# 33 kDa chaperonin (hslO), Bordetella pertussis [Q7VW86]

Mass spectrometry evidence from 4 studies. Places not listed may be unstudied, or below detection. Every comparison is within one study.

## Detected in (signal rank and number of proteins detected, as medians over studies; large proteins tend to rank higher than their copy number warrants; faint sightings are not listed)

- cultured cells — #640 of 1500 (4 studies, 370 to 780)

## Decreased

- hfq deletion vs wild type, both in iron-depleted medium, in Bordetella pertussis Tohama I cultured in Steiner-Scholte medium: 2.2-fold (n=4)
- iron-depleted vs iron-replete medium, hfq mutant, in Bordetella pertussis Tohama I cultured in Steiner-Scholte medium: 1.9-fold (n=4)